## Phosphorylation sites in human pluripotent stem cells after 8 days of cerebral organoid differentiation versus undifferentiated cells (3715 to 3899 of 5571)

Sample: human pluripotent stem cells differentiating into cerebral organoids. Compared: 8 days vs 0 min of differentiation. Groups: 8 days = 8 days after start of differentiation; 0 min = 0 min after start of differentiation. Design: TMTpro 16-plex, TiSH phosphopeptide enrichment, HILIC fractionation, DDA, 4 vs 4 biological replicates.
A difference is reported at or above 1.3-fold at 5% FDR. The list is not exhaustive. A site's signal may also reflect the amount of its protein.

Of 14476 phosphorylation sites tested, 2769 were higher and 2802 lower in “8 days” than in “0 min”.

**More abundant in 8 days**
symbol,site,protein_id,name,fold,consistent_replicates,q
MECP2,S80,P51608,Methyl-CpG-binding protein 2,1.5x,4/4,0.001
KCTD15,S35,Q96SI1,BTB/POZ domain-containing protein KCTD15,1.5x,4/4,0.007
PHLDB2,T404,Q86SQ0,Pleckstrin homology-like domain family B member 2,1.5x,4/4,0.02
PRP4K,S165,Q13523,Serine/threonine-protein kinase PRP4 homolog,1.5x,2/2,0.03
ERBIN,S872,Q96RT1,Erbin,1.5x,3/3,0.02
NPHP4,S142,O75161,Nephrocystin-4,1.5x,3/3,0.008
TLE4,S292,Q04727,Transducin-like enhancer protein 4,1.5x,4/4,0.001
C17orf100,S54,A8MU93,Uncharacterized protein C17orf100,1.5x,4/4,0.004
SSBP3,T360,Q9BWW4,Single-stranded DNA-binding protein 3,1.5x,4/4,0.006
MSI1,S191,O43347,RNA-binding protein Musashi homolog 1,1.5x,4/4,0.002
RBMX,S189,P38159,"RNA-binding motif protein, X chromosome",1.5x,4/4,0.007
RSRC1,S6,Q96IZ7,Serine/Arginine-related protein 53,1.5x,4/4,0.002
SON,S1769,P18583,Protein SON,1.5x,4/4,0.005
DAB2IP,S101,Q5VWQ8,Disabled homolog 2-interacting protein,1.5x,4/4,0.004
MYCBP2,S2844,O75592,E3 ubiquitin-protein ligase MYCBP2,1.5x,3/3,0.01
HNRNPA0,S84,Q13151,Heterogeneous nuclear ribonucleoprotein A0,1.5x,4/4,0.008
RGS12,S850,O14924,Regulator of G-protein signaling 12,1.5x,3/3,0.006
HEG1,S1319,Q9ULI3,Protein HEG homolog 1,1.5x,3/3,0.01
CEP350,S1265,Q5VT06,Centrosome-associated protein 350,1.5x,3/3,0.01
RAB8B,S182,Q92930,Ras-related protein Rab-8B,1.5x,4/4,0.003
MAP1A,T1674,P78559,Microtubule-associated protein 1A,1.5x,2/2,0.04
DCP1A,T409,Q9NPI6,mRNA-decapping enzyme 1A,1.5x,4/4,0.02
SAFB2,S787,Q14151,Scaffold attachment factor B2,1.5x,4/4,0.007
ITGAV,S1046,P06756,Integrin alpha-V,1.5x,3/3,0.02
GAB2,S543,Q9UQC2,GRB2-associated-binding protein 2,1.5x,3/3,0.007
SOBP,S629,A7XYQ1,Sine oculis-binding protein homolog,1.5x,3/3,0.01
CENPV,T101,Q7Z7K6,Centromere protein V,1.5x,4/4,0.005
RBM15B,S109,Q8NDT2,Putative RNA-binding protein 15B,1.5x,4/4,0.002
TRIM28,T536,Q13263,Transcription intermediary factor 1-beta,1.5x,4/4,0.02
SEPT7,T426,E7EPK1,Septin-7,1.5x,4/4,0.01
KCTD1,S9,Q719H9,BTB/POZ domain-containing protein KCTD1,1.5x,2/2,0.03
STMN1,S16,P16949,Stathmin,1.5x,4/4,0.04
MDP1,S168,Q86V88,Magnesium-dependent phosphatase 1,1.5x,4/4,0.006
BEND5,S361,Q7L4P6,BEN domain-containing protein 5,1.5x,4/4,0.003
HIVEP1,S65,F5H212,Zinc finger protein 40,1.5x,3/3,0.007
DOCK6,S178,Q96HP0,Dedicator of cytokinesis protein 6,1.5x,4/4,0.04
SYNJ1,T1220,O43426,Synaptojanin-1,1.5x,3/3,0.007
DLG5,S1115,Q8TDM6,Disks large homolog 5,1.5x,3/3,0.02
ARGLU1,S94,Q9NWB6,Arginine and glutamate-rich protein 1,1.5x,4/4,0.004
PABIR1,S143,Q96E09,PPP2R1A-PPP2R2A-interacting phosphatase regulator 1,1.5x,4/4,0.004
CHD4,T1540,Q14839,Chromodomain-helicase-DNA-binding protein 4,1.5x,2/2,0.04
MED1,T998,Q15648,Mediator of RNA polymerase II transcription subunit 1,1.5x,3/3,0.02
SEPTIN2,S218,Q15019,Septin-2,1.5x,4/4,0.001
RALGAPA2,S821,Q2PPJ7,Ral GTPase-activating protein subunit alpha-2,1.5x,4/4,0.003
STX7,T79,O15400,Syntaxin-7,1.5x,4/4,0.01
NUP35,T273,Q8NFH5,Nucleoporin NUP35,1.5x,4/4,0.003
SIPA1L2,S1461,Q9P2F8,Signal-induced proliferation-associated 1-like protein 2,1.5x,3/3,0.02
PPIP5K1,S1152,Q6PFW1,Inositol hexakisphosphate and diphosphoinositol-pentakisphosphate kinase 1,1.5x,4/4,0.005
MACROH2A2,S129,Q9P0M6,Core histone macro-H2A.2,1.5x,4/4,0.002
SNIP1,S159,Q8TAD8,Smad nuclear-interacting protein 1,1.5x,3/3,0.03
PLEKHA5,S55,Q9HAU0,Pleckstrin homology domain-containing family A member 5,1.5x,4/4,0.005
MAP1S,S657,Q66K74,Microtubule-associated protein 1S,1.5x,4/4,0.01
MPDZ,S353,O75970,Multiple PDZ domain protein,1.5x,3/3,0.006
OFD1,S899,O75665,Centriole and centriolar satellite protein OFD1,1.5x,2/2,0.04
MARK3,S601,P27448,MAP/microtubule affinity-regulating kinase 3,1.5x,4/4,0.006
MARCKS,T143,P29966,Myristoylated alanine-rich C-kinase substrate,1.5x,4/4,0.002
EPB41L1,S75,Q9H4G0,Band 4.1-like protein 1,1.5x,2/2,0.04
ARID1A,S1798,O14497,AT-rich interactive domain-containing protein 1A,1.5x,3/3,0.009
KIF4A,S394,O95239,Chromosome-associated kinesin KIF4A,1.5x,4/4,0.003
DMWD,S495,Q09019,Dystrophia myotonica WD repeat-containing protein,1.5x,4/4,0.005
FHDC1,S949,Q9C0D6,FH2 domain-containing protein 1,1.5x,4/4,0.03
PRP4K,S60,Q13523,Serine/threonine-protein kinase PRP4 homolog,1.5x,4/4,0.02
SMARCC2,S304,Q8TAQ2,SWI/SNF complex subunit SMARCC2,1.5x,4/4,0.005
RRAGB,S4,Q5VZM2,Ras-related GTP-binding protein B,1.5x,3/3,0.01
C2CD5,S323,Q86YS7,C2 domain-containing protein 5,1.5x,4/4,0.007
NEXN,S80,Q0ZGT2,Nexilin,1.5x,4/4,0.003
RLF,S632,Q13129,Zinc finger protein Rlf,1.5x,4/4,0.001
DNAJC5,S10,Q9H3Z4,DnaJ homolog subfamily C member 5,1.5x,4/4,0.004
ZBTB21,S411,Q9ULJ3,Zinc finger and BTB domain-containing protein 21,1.5x,4/4,0.003
CLASP1,S1196,Q7Z460,CLIP-associating protein 1,1.5x,4/4,0.008
BCL9,S19,O00512,B-cell CLL/lymphoma 9 protein,1.5x,4/4,0.002
INPP5F,S940,Q9Y2H2,Phosphatidylinositide phosphatase SAC2,1.5x,3/3,0.01
CRMP1,T514,Q14194,Dihydropyrimidinase-related protein 1,1.5x,3/3,0.02
AJUBA,S119,Q96IF1,LIM domain-containing protein ajuba,1.5x,4/4,0.04
CHD9,S654,Q3L8U1,Chromodomain-helicase-DNA-binding protein 9,1.5x,4/4,0.008
LUC7L3,T238,O95232,Luc7-like protein 3,1.5x,4/4,0.001
SSBP2,S321,P81877,Single-stranded DNA-binding protein 2,1.5x,4/4,0.004
DDA1,S95,Q9BW61,DET1- and DDB1-associated protein 1,1.5x,4/4,0.005
REPS1,S274,Q96D71,RalBP1-associated Eps domain-containing protein 1,1.5x,2/2,0.03
USP42,S856,Q9H9J4,Ubiquitin carboxyl-terminal hydrolase 42,1.5x,4/4,0.04
GLCCI1,S406,Q86VQ1,Glucocorticoid-induced transcript 1 protein,1.5x,2/2,0.03
GMIP,S234,Q9P107,GEM-interacting protein,1.5x,3/3,0.04
EML1,S135,O00423,Echinoderm microtubule-associated protein-like 1,1.5x,4/4,0.004
DIP2B,T283,Q9P265,Disco-interacting protein 2 homolog B,1.5x,4/4,0.001
ARHGAP12,S176,Q8IWW6,Rho GTPase-activating protein 12,1.5x,3/3,0.01
RBM12B,S98,Q8IXT5,RNA-binding protein 12B,1.5x,4/4,0.002
SLC2A1,T478,P11166,"Solute carrier family 2, facilitated glucose transporter member 1",1.5x,4/4,0.008
PRKAA1,S508,Q13131,5'-AMP-activated protein kinase catalytic subunit alpha-1,1.5x,4/4,0.007
NAV1,S1000,Q8NEY1,Neuron navigator 1,1.5x,4/4,0.002
DDX17,S606,Q92841,Probable ATP-dependent RNA helicase DDX17,1.5x,4/4,0.007
HNRNPDL,S241,O14979,Heterogeneous nuclear ribonucleoprotein D-like,1.5x,4/4,0.003
IP6K1,S127,Q92551,Inositol hexakisphosphate kinase 1,1.5x,2/2,0.03
SPECC1L,S54,Q69YQ0,Cytospin-A,1.5x,4/4,0.004

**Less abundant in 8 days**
symbol,residue,accession,description,fold,consistent_replicates,q
POLA2,T127,Q14181,DNA polymerase alpha subunit B,1.5x,4/4,0.01
XRCC1,S259,P18887,DNA repair protein XRCC1,1.5x,3/3,0.006
BUB1B,S435,O60566,Mitotic checkpoint serine/threonine-protein kinase BUB1 beta,1.5x,2/2,0.04
CLSPN,S954,Q9HAW4,Claspin,1.5x,3/3,0.03
LMO7,S704,Q8WWI1,LIM domain only protein 7,1.5x,3/3,0.02
MCM3,S728,P25205,DNA replication licensing factor MCM3,1.5x,4/4,0.005
ZNF281,T654,Q9Y2X9,Zinc finger protein 281,1.5x,2/2,0.05
PAK1,T225,Q13153,Serine/threonine-protein kinase PAK 1,1.5x,2/2,0.05
KRT8,S27,P05787,"Keratin, type II cytoskeletal 8",1.5x,2/2,0.04
BPTF,S601,Q12830,Nucleosome-remodeling factor subunit BPTF,1.5x,4/4,0.005
MCM9,S952,Q9NXL9,DNA helicase MCM9,1.5x,4/4,0.008
PSMA4,S13,P25789,Proteasome subunit alpha type-4,1.5x,3/3,0.03
LIG3,T209,P49916,DNA ligase 3,1.5x,4/4,0.007
DLGAP5,S767,Q15398,Disks large-associated protein 5,1.5x,4/4,0.008
YBX3,S34,P16989,Y-box-binding protein 3,1.5x,4/4,0.005
ARHGAP11A,S868,Q6P4F7,Rho GTPase-activating protein 11A,1.5x,3/3,0.009
BAIAP2L1,T351,Q9UHR4,BAR/IMD domain-containing adapter protein 2-like 1,1.5x,2/2,0.04
HPS5,S563,Q9UPZ3,BLOC-2 complex member HPS5,1.5x,3/3,0.008
RANBP2,T1146,P49792,E3 SUMO-protein ligase RanBP2,1.5x,3/3,0.009
SRRM2,S474,Q9UQ35,Serine/arginine repetitive matrix protein 2,1.5x,3/3,0.03
DBF4,S420,Q9UBU7,Protein DBF4 homolog A,1.5x,4/4,0.004
PALM2AKAP2,S624,Q9Y2D5,PALM2-AKAP2 fusion protein,1.5x,4/4,0.001
KLHL24,S19,Q6TFL4,Kelch-like protein 24,1.5x,3/3,0.007
ARHGAP27,S466,Q6ZUM4,Rho GTPase-activating protein 27,1.5x,4/4,0.007
ENSA,S2,O43768,Alpha-endosulfine,1.5x,4/4,0.008
RBL1,S1041,P28749,Retinoblastoma-like protein 1,1.5x,4/4,0.004
RSL1D1,T375,O76021,Ribosomal L1 domain-containing protein 1,1.5x,2/2,0.04
TTK,S436,P33981,Dual specificity protein kinase TTK,1.5x,4/4,0.006
OIP5,T221,O43482,Protein Mis18-beta,1.5x,4/4,0.007
EIF3B,S125,P55884,Eukaryotic translation initiation factor 3 subunit B,1.5x,4/4,0.005
MAP7D2,S315,Q96T17,MAP7 domain-containing protein 2,1.5x,4/4,0.01
C6orf132,S558,Q5T0Z8,Uncharacterized protein C6orf132,1.5x,3/3,0.02
SNTB1,S87,Q13884,Beta-1-syntrophin,1.5x,4/4,0.005
BCOR,S177,Q6W2J9,BCL-6 corepressor,1.5x,2/2,0.04
SLC16A1,T466,P53985,Monocarboxylate transporter 1,1.5x,4/4,0.01
DDX10,S831,Q13206,Probable ATP-dependent RNA helicase DDX10,1.5x,3/3,0.03
RANBP3,T363,Q9H6Z4,Ran-binding protein 3,1.5x,2/2,0.04
VDAC1,S104,P21796,Non-selective voltage-gated ion channel VDAC1,1.5x,4/4,0.002
LSR,S530,Q86X29,Lipolysis-stimulated lipoprotein receptor,1.5x,4/4,0.001
PAK1IP1,S320,Q9NWT1,p21-activated protein kinase-interacting protein 1,1.5x,4/4,0.03
MKI67,S1937,P46013,Proliferation marker protein Ki-67,1.5x,4/4,0.003
TP53BP2,S121,Q13625,Apoptosis-stimulating of p53 protein 2,1.5x,4/4,0.002
ZNF638,S1667,Q14966,Zinc finger protein 638,1.5x,3/3,0.01
NOLC1,S622,Q14978,Nucleolar and coiled-body phosphoprotein 1,1.5x,4/4,0.005
RIOK2,S337,Q9BVS4,Serine/threonine-protein kinase RIO2,1.5x,4/4,0.002
HDGFL2,S490,Q7Z4V5,Hepatoma-derived growth factor-related protein 2,1.5x,4/4,0.002
PRR36,S251,Q9H6K5,Proline-rich protein 36,1.5x,4/4,0.02
MKI67,T1315,P46013,Proliferation marker protein Ki-67,1.5x,4/4,0.006
DSP,S2024,P15924,Desmoplakin,1.5x,2/2,0.04
LARP1B,S60,Q659C4,La-related protein 1B,1.5x,4/4,0.006
FANCD2,S1435,Q9BXW9,Fanconi anemia group D2 protein,1.5x,4/4,0.02
SAMHD1,S33,Q9Y3Z3,Deoxynucleoside triphosphate triphosphohydrolase SAMHD1,1.5x,4/4,0.002
PALB2,S387,Q86YC2,Partner and localizer of BRCA2,1.5x,4/4,0.008
NSD1,T2476,Q96L73,"Histone-lysine N-methyltransferase, H3 lysine-36 specific",1.5x,4/4,0.003
SALL2,S874,Q9Y467,Sal-like protein 2,1.5x,4/4,0.008
NASP,S726,P49321,Nuclear autoantigenic sperm protein,1.5x,4/4,0.005
EHBP1,S751,Q8NDI1,EH domain-binding protein 1,1.5x,4/4,0.01
FGFR3,S408,P22607,Fibroblast growth factor receptor 3,1.5x,4/4,0.005
SPAG9,T418,O60271,C-Jun-amino-terminal kinase-interacting protein 4,1.5x,2/2,0.04
JADE1,T740,Q6IE81,Protein Jade-1,1.5x,4/4,0.007
TRIM24,S744,O15164,Transcription intermediary factor 1-alpha,1.5x,4/4,0.009
PCF11,S511,O94913,Pre-mRNA cleavage complex 2 protein Pcf11,1.5x,2/2,0.05
UCK2,S254,Q9BZX2,Uridine-cytidine kinase 2,1.5x,4/4,0.02
GOLGA4,S78,Q13439,Golgin subfamily A member 4,1.5x,2/2,0.04
INADL,S645,A0A2R8Y549,InaD-like protein,1.5x,3/3,0.01
HMGCS1,S495,Q01581,"Hydroxymethylglutaryl-CoA synthase, cytoplasmic",1.5x,4/4,0.003
HECTD1,S1571,Q9ULT8,E3 ubiquitin-protein ligase HECTD1,1.5x,4/4,0.005
PBRM1,S636,Q86U86,Protein polybromo-1,1.5x,4/4,0.009
TPX2,S293,Q9ULW0,Targeting protein for Xklp2,1.5x,4/4,0.003
ZYX,S169,Q15942,Zyxin,1.5x,4/4,0.007
CLTA,S105,P09496,Clathrin light chain A,1.5x,4/4,0.002
LRCH3,S419,Q96II8,DISP complex protein LRCH3,1.5x,4/4,0.004
BARD1,S330,Q99728,BRCA1-associated RING domain protein 1,1.5x,3/3,0.04
FAM169A,S447,Q9Y6X4,Soluble lamin-associated protein of 75 kDa,1.5x,4/4,0.003
TCOF1,S1471,Q13428,Treacle protein,1.5x,4/4,0.001
WWP2,S211,O00308,NEDD4-like E3 ubiquitin-protein ligase WWP2,1.5x,4/4,0.002
KDM2B,S979,Q8NHM5,Lysine-specific demethylase 2B,1.5x,3/3,0.01
BRIP1,S1239,Q9BX63,Fanconi anemia group J protein,1.5x,4/4,0.009
ATP2B4,S328,P23634,Plasma membrane calcium-transporting ATPase 4,1.5x,4/4,0.005
NOTCH2,S2115,Q04721,Neurogenic locus notch homolog protein 2,1.5x,3/3,0.01
CLK4,S35,Q9HAZ1,Dual specificity protein kinase CLK4,1.5x,4/4,0.02
NUP153,S614,P49790,Nuclear pore complex protein Nup153,1.5x,3/3,0.01
CLSPN,S810,Q9HAW4,Claspin,1.5x,3/3,0.006
FAM76B,T215,Q5HYJ3,Protein FAM76B,1.5x,4/4,0.03
PKMYT1,S160,Q99640,Membrane-associated tyrosine- and threonine-specific cdc2-inhibitory kinase,1.5x,4/4,0.02
SLC16A1,S467,P53985,Monocarboxylate transporter 1,1.5x,4/4,0.008
TBC1D23,S474,Q9NUY8,TBC1 domain family member 23,1.5x,4/4,0.006
MTM1,S13,Q13496,Myotubularin,1.5x,2/2,0.04
TMEM106B,S33,Q9NUM4,Transmembrane protein 106B,1.5x,4/4,0.02
SLC38A4,S49,Q969I6,Sodium-coupled neutral amino acid transporter 4,1.5x,3/3,0.04
CHAF1A,T865,Q13111,Chromatin assembly factor 1 subunit A,1.5x,3/3,0.01
ZNF217,S662,O75362,Zinc finger protein 217,1.5x,4/4,0.004